Title: NCU00573, Hsp70-like protein in Neurospora crassa [Q7SF77]

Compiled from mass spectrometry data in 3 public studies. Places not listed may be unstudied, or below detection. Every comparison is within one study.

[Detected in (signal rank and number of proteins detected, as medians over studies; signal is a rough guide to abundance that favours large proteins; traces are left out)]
conidia [no. 690 of 3600 (1 study)]
mycelium [no. 810 of 3600 (1 study)]
cultured cells [no. 1000 of 3200 (2 studies, 900 to 1200)]